Title: IGLV1-51 – Immunoglobulin lambda variable 1-51 in Homo sapiens

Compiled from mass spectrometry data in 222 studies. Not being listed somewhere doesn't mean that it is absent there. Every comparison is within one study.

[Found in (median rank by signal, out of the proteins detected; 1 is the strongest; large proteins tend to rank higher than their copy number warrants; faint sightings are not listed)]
- surgical drain fluid; rank 96 of 1700 (1 study)
- tear fluid; rank 130 of 2700 (6 studies, 67 to 1500)
- drain fluid; rank 110 of 1500 (1 study)
- follicular fluid; rank 100 of 980 (1 study)
- carotid atherosclerotic plaque; rank 230 of 4400 (1 study)
- feces; rank 85 of 610 (1 study)
- bronchoalveolar lavage fluid (Homo sapiens with Severe acute respiratory syndrome coronavirus 2); rank 93 of 720 (1 study)
- nasal secretions; rank 140 of 1400 (1 study)
- bronchoalveolar lavage fluid; rank 180 of 1400 (4 studies, 80 to 980)
- colon; rank 320 of 4400 (3 studies, 230 to 2200)
- dermal interstitial fluid; rank 120 of 480 (1 study)
- blood serum; rank 110 of 360 (23 studies, middle half 94 to 120)
- tumor interstitial fluid; rank 300 of 2200 (1 study)
- saliva; rank 180 of 770 (9 studies, middle half 170 to 210)
- amniotic fluid; rank 270 of 1700 (2 studies, 64 to 470)
- blood plasma; rank 120 of 350 (59 studies, middle half 100 to 150)
- aqueous humor; rank 200 of 740 (6 studies, 120 to 280)
- vitreous humor; rank 190 of 600 (2 studies, 180 to 190)
- seroma fluid; rank 110 of 210 (1 study)
- outer annulus fibrosus; rank 300 of 1500 (1 study)
- synovial fluid; rank 170 of 490 (1 study)
- blood plasma (Homo sapiens with Severe acute respiratory syndrome coronavirus 2); rank 140 of 290 (1 study)
- stool; rank 160 of 370 (1 study)
- cerebrospinal fluid; rank 280 of 1000 (15 studies, middle half 170 to 360)
- olfactory mucosa; rank 520 of 3300 (1 study)
- urine; rank 430 of 2000 (5 studies, 190 to 760)
- saliva (microbial community with Homo sapiens); rank 320 of 1100 (1 study)
- ocular surface; rank 400 of 1600 (1 study)
- uterine fluid; rank 510 of 2400 (1 study)
- gingival crevicular fluid; rank 330 of 880 (1 study)
- subcutaneous adipose tissue; rank 700 of 3900 (2 studies, 450 to 950)
- sputum; rank 410 of 960 (5 studies, 200 to 560)
- wound fluid; rank 380 of 750 (1 study)
- sonicate fluid; rank 610 of 1900 (2 studies, 310 to 920)
- lung; rank 1400 of 7300 (4 studies, 590 to 1900)
- lung tumor; rank 1300 of 6600 (3 studies, 880 to 1400)
- colon submucosa/wall; rank 870 of 3000 (1 study)
- lymph node perfusate; rank 660 of 1500 (1 study)
- blood; rank 540 of 950 (1 study)
- head and neck squamous cell carcinoma tumor; rank 1800 of 9200 (1 study)
- liver metastasis; rank 1600 of 7000 (1 study)
- skeletal muscle; rank 1200 of 3800 (2 studies, 1200 to 1300)
- thoracic aorta; rank 1700 of 6800 (1 study)
- bile; rank 920 of 2000 (2 studies, 780 to 1100)
- skin; rank 1200 of 3600 (6 studies, 660 to 2200)
- pancreatic tumor; rank 1600 of 5100 (4 studies, 1300 to 4300)
- melanoma; rank 2000 of 6100 (2 studies, 630 to 3300)
- breast; rank 1200 of 1900 (1 study)
- myocardium; rank 1600 of 2800 (1 study)
- pancreatic stroma; rank 2300 of 5300 (1 study)
- heart; rank 2100 of 4300 (2 studies, 1700 to 2600)
- fibroblastic foci; rank 1700 of 2700 (1 study)
- metastatic pancreatic ductal adenocarcinoma tumor; rank 2800 of 7000 (1 study)
- left ventricle; rank 2700 of 6200 (3 studies, 2600 to 3000)
- dental plaque (microbial community with Homo sapiens); rank 1700 of 2500 (1 study)
- ovarian tumor; rank 3200 of 7300 (3 studies, 2200 to 4700)
- jejunal mucosa; rank 3000 of 6400 (1 study)
- right atrium; rank 2700 of 5200 (1 study)
- liver; rank 3200 of 7000 (3 studies, 2000 to 3400)
- oral squamous cell carcinoma; rank 2600 of 4600 (1 study)
- breast tumor; rank 3100 of 6700 (1 study)
- medulloblastoma; rank 3800 of 8200 (1 study)
- medulloblastoma tumor; rank 3900 of 8300 (1 study)
- colon goblet cells; rank 3700 of 6800 (1 study)
- exocrine pancreas parenchyma; rank 3600 of 5900 (1 study)
- pancreas; rank 4000 of 6400 (1 study)
- cerebral cortex; rank 3800 of 5600 (1 study)

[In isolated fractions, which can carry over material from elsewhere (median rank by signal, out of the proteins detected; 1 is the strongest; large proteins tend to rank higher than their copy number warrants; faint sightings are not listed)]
- ascites, soluble fraction; rank 45 of 380 (1 study)
- blood serum, extracellular vesicles (Homo sapiens with Mycobacterium tuberculosis); rank 60 of 390 (1 study)
- blood serum, extracellular vesicles; rank 80 of 580 (2 studies, 62 to 97)
- blood plasma, perchloric acid-soluble fraction; rank 100 of 660 (1 study)
- blood plasma, extracellular vesicles; rank 110 of 740 (9 studies, middle half 62 to 190)
- ascites, extracellular vesicles; rank 240 of 1600 (2 studies, 110 to 370)
- saliva, extracellular vesicles; rank 210 of 1100 (1 study)
- kidney machine perfusate, depleted of abundant proteins; rank 160 of 600 (1 study)
- platelets, secretome; rank 380 of 1900 (1 study)

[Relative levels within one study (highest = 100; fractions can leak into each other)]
- fractions of blood plasma: extracellular vesicles 100, whole 44

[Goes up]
- extracellular vesicles isolated by size-exclusion chromatography from bronchoalveolar lavage fluid of adults | COPD patients vs healthy controls | 8.9-fold (n=11)
- full-thickness skin biopsies from leg wounds of healthy older adults | 7 days after wounding vs 1 day after wounding | 1.7-fold (n=14)
- sonicate fluid from arthroplasty components removed at revision surgery from people | periprosthetic joint infection vs non-infectious arthroplasty failure | 1.6-fold (n=24)
- urine of adult people | CKD stage 3 vs healthy controls | 11-fold (n=6)
- urine of adult people | CKD stage 5 vs healthy controls | 15-fold (n=6)
- urine of adult people | CKD stage 5 vs CKD stage 1 | 4.1-fold (n=9)
- tissue-engineered human veins | reconditioning with whole blood vs decellularized | 3.5-fold (n=15)

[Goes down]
- adrenal gland tissue from children | adrenocortical tumour vs normal adrenal tissue | 1.9-fold (n=32)
- large extracellular vesicles isolated from blood plasma of healthy adults | 7 days storage vs immediate processing, citrate tube | 3.8-fold (n=3)
- colon tissue from colorectal cancer patients | colorectal cancer tumor vs adjacent normal tissue | 1.9-fold (n=45)

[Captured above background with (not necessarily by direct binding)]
- pooled human plasma affinity-enriched on Strep-Tactin resin with a tagged bait | streptolysin O pull-down vs GFP pull-down, 50% plasma | quantified only in SLO 50% (n=3, technical repeats)
- pooled human plasma affinity-enriched on Strep-Tactin resin with a tagged bait | streptolysin O pull-down vs GFP pull-down, undiluted plasma | quantified only in SLO 100% (n=3, technical repeats)
- Strep-Tactin pull-downs from pooled human blood plasma | C5a peptidase pull-down vs GFP alone, undiluted plasma | 6-fold (n=3, technical repeats)
- Strep-Tactin pull-downs from pooled human blood plasma | streptolysin O pull-down vs GFP alone, plasma diluted to 50% | quantified only in SLO 50% (n=3, technical repeats)
- Strep-Tactin pull-downs from pooled human blood plasma | C5a peptidase pull-down vs GFP alone, plasma diluted to 50% | quantified only in C5AP 50% (n=3, technical repeats)

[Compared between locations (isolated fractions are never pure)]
- Homo sapiens blood plasma | extracellular vesicles vs neat plasma | 3.6-fold higher (n=2, technical repeats)
- archival FFPE triple-negative breast cancer tissue, laser-microdissected cellular neighborhoods | immune-enriched vs tumor-enriched cellular neighborhood | 5.3-fold higher (n=4)